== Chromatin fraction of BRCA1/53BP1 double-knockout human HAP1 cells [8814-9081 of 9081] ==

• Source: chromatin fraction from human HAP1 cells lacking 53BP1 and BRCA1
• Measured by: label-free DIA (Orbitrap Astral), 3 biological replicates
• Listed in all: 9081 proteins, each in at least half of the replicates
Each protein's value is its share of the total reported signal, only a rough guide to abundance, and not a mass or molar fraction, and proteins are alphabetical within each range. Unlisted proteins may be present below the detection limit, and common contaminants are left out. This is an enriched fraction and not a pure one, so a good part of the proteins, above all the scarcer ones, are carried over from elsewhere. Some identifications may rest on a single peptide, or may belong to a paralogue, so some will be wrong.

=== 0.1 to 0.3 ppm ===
• ADCK2
• ANPEP
• ATP1B2
• ATP23
• C1orf216
• CCDC34
• CDT1
• CEP152
• DCAF17
• DCLRE1B
• DEF8
• DMTF1
• DPP4
• ENPP5
• FAM210B
• FBXL17
• FBXW7
• FRS2
• GMCL1
• H2BC18/H2BC9
• HAL
• KCTD13
• KCTD17
• KIZ
• LOX
• LRRC58
• LRRTM3
• MAGEF1
• MAP3K11
• MAP6D1
• MED31
• MGST3
• NR1H2/NR1H3
• PCDH20
• PCDHB16/PCDHB2/PCDHB15/…
• PHTF2
• PLCXD1
• POU3F3/POU3F4
• PRMT2
• RTKN2
• SCML1
• SLC39A13
• SLF1
• SMIM11
• SPOPL
• ST8SIA2
• SYT2
• THY1
• TLE2
• TMEM178B
• TMEM200A
• TOP1MT
• TSPYL4
• TUG1
• ZNF276
• ZNF791
• ZNF853

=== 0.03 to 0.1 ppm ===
• ABTB2
• ADAM11
• APLP1
• ARAP2
• ARHGAP26
• ARHGEF39
• ARL4C/ARL4D
• ATG4D
• ATXN7L2
• BAHCC1
• BCL6
• C16orf87
• C19orf44
• C1orf21
• C1RL
• CAPRIN2
• CCDC126
• CCNE1
• CDC14A
• CDHR1
• CEP19
• CEP295
• CFAP99
• CHST6
• CMC2
• CMPK2
• CREB3L4
• CST6
• CXXC5
• DDX60
• DEPDC5
• DGCR6L/DGCR6
• DOCK4
• DUSP22
• EDA
• ELL3
• ESPN
• ETS1
• F2R
• FAM174A
• FAM78A
• FBXO41
• FMN2
• FRMD4A
• FRY
• FUT4
• GAS2L1
• GBGT1
• GRIK2
• GYPC
• HAPSTR2
• HEXIM2
• HOXA11
• KAT6B
• KCNN2
• KDELR3
• KIAA0753
• KIF26A
• KLF12
• KLHL2
• LAYN
• LEPROT
• LHX4/LHX3
• LIN28A
• LRATD2
• LRP12
• MAB21L1/MAB21L2
• MDM1
• MIIP
• MINDY4
• MITF
• MKRN1
• MXD4
• NCKAP5L
• NDEL1
• NEK8
• NGFR
• NPDC1
• NUDT7
• NXPE3
• PAM
• PCNX1
• PHOSPHO1
• PIDD1
• PLAGL2
• PPP1R14C
• PPP1R15B
• PPP1R3E
• PPP2R2B
• PRB4/PRB3
• PRKCE
• PROCR
• PRRX2
• RARG
• REV1
• RHBDF1
• RTN1
• SCN5A
• SERPINI1
• SH3PXD2A
• SLC27A1
• SLC35E4
• SLC37A3
• SLC9B2
• SLCO3A1
• SMIM7
• SNTG1
• SNX10
• SNX19
• SRCIN1
• SSNA1
• STOX2
• STYK1
• SYN1
• TCF15
• TCFL5
• TCTN2
• TEC
• TGFBR2
• THAP9
• TLCD2
• TMEM143
• TMEM14C
• TMEM219
• TMEM238
• TMEM267
• TMEM74B
• TTBK2
• UNKL
• USP18
• VIL1
• VWA5B2
• WHAMM/WHAMMP3
• ZC3H3
• ZFP90
• ZFPM1
• ZFYVE21
• ZIC5
• ZKSCAN2
• ZNF213
• ZNF335
• ZNF532
• ZNF561
• ZNF564
• ZNF616
• ZNF696
• ZNF75D
• ZNF761/ZNF765
• ZSCAN31
• ZSWIM6

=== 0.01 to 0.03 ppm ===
• AK7
• APLF
• CCDC112
• CCDC9B
• CCSER2
• CEP170P1
• ERVK-24
• FAAH2
• FAAP20
• GATA3
• GPR161
• GPRIN3
• KMT2E
• KRBA1
• LTBP4
• MDFIC
• MRAS
• MT-ND3
• NSMF
• PAX9/PAX1
• PIGL
• PROSER3
• RTN4R
• RUNX1T1
• SAYSD1
• SLC25A42
• SLC2A4
• SLC36A4
• SLC7A10
• SLCO4C1
• ST8SIA4
• SUSD6
• TIMM10B
• TIMP2
• TRIM62
• TSPAN7
• WDR5B
• ZNF12
• ZNF124
• ZNF71
• ZNF747/ZNF764

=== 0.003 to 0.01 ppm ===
• BMP7
• BPIFA1
• CIPC
• ESRRG
• FBF1
• INSIG1
• LRRC3
• LRRC4B
• MICALL2
• NACA4P
• PCDHGB7/PCDHGB3/PCDHGA11/…
• PPP1R26
• RHOU
• SLC22A15
• SPRY1
• TRAM1L1
• ZNF485
• ZNF513
• ZNF776

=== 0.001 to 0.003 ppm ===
• MOAP1